Title: Psmg4 (Proteasome assembly chaperone 4), Rattus norvegicus [A0ABK0LFQ4]

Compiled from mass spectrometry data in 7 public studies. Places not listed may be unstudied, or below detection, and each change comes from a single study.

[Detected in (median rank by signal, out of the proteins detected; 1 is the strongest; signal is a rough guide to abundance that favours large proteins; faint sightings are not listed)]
* INS-1E cells	no. 2100 of 10000 (1 study)
* INS-1 cells	no. 2300 of 4600 (1 study)
* PC12 cells	no. 2100 of 3700 (2 studies, 2100 to 2200)
* RCS cells	no. 2200 of 3400 (1 study)
* cultured neuronal cells	no. 4400 of 6300 (1 study)

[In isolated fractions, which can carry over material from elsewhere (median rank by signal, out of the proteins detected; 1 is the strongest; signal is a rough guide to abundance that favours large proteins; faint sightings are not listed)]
* INS-1E cells, cytoplasm	no. 1300 of 6800 (1 study)

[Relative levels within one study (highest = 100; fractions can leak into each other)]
* fractions of INS-1E cells: cytoplasm 100, whole 47, nucleus 2, membranes 2

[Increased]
* 1 day of differentiation vs undifferentiated myoblasts — membrane-enriched fraction of rat L6 myoblast cell line differentiated into myotubes — 1.6x (n=3)
* 3 days of differentiation vs undifferentiated myoblasts — membrane-enriched fraction of rat L6 myoblast cell line differentiated into myotubes — 2.3x (n=3)
* 7-day myotubes vs undifferentiated myoblasts — membrane-enriched fraction of rat L6 myoblast cell line differentiated into myotubes — 2.7x (n=3)

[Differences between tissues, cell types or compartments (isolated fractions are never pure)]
* cytoplasm vs total lysate — Rattus norvegicus INS-1E cells — 1.6x higher (n=3)
* membrane fraction vs total lysate — Rattus norvegicus INS-1E cells — 37x lower (n=3)
* nucleus vs total lysate — Rattus norvegicus INS-1E cells — 22x lower (n=3)